== Danio rerio Costars family protein ABRACL (abracl) ==

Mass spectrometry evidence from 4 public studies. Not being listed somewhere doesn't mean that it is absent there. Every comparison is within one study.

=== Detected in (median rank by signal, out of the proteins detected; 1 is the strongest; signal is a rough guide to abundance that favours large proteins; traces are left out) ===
larval trunk — #320 of 5700 (1 study)
endothelial cells — #220 of 2000 (1 study)
PAC2 cells — #2700 of 6400 (1 study)
atrium — #2900 of 5300 (1 study)